## Ushbp1 Harmonin-binding protein USHBP1 in Mus musculus

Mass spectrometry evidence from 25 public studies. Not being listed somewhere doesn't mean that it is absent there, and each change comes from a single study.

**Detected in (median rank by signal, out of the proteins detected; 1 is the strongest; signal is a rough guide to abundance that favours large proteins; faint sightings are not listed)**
liver endothelial cells	no. 1300 of 4100 (1 study)
liver sinusoidal endothelial cells	no. 2400 of 6500 (1 study)
glomerular endothelial cells	no. 1900 of 4000 (1 study)
glomeruli	no. 3500 of 9700 (1 study)
heart	no. 3100 of 5900 (3 studies, 2700 to 4000)
kidney glomerulus	no. 3900 of 8800 (1 study)
lung	no. 3900 of 7900 (7 studies, 2200 to 4700)
bEnd.3 cells	no. 3300 of 5600 (1 study)
brain endothelial cells	no. 3600 of 5500 (3 studies, 2100 to 4300)
glomerulus	no. 4200 of 7400 (2 studies, 2700 to 5700)
brown adipose tissue	no. 5300 of 7900 (1 study)
subcutaneous adipose tissue	no. 5700 of 8700 (1 study)
visceral adipose tissue	no. 5800 of 8700 (1 study)

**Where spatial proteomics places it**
plasma membrane	liver

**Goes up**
4 weeks vs 1 week of age — brain of C57BL/6J mice — 1.8x (n=9)
high-fat diet-induced obesity vs chow-fed control — inguinal white adipose tissue of adult male C57BL/6J mice — 1.7x (n=5)
cold (5 °C) vs thermoneutral (30 °C), 3 weeks — subcutaneous white adipose tissue of male C57BL/6J mice — 1.8x (n=5)

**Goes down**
bleomycin-induced fibrosis at day 28 vs healthy day 0 — lung tissue of mice — 1.5x (n=4)
bleomycin (21 days) vs PBS, in wild type — lung of adult C57BL/6J mice — 1.3x (n=3)

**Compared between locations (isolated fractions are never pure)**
lung vs liver, ZT10 — Mus musculus nuclear extract — 10x higher (n=3)
mesangial cells vs endothelial cells — Mus musculus — quantified only in endothelial (n=5)
podocytes vs endothelial cells — Mus musculus — quantified only in endothelial (n=5)

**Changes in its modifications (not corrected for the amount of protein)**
S231 phosphorylation (Q8R370): pilocarpine-induced status epilepticus vs mock treatment, both 4 h after, diazepam given to both — hippocampus of adult male C57BL/6N mice — 1.3x higher (n=4)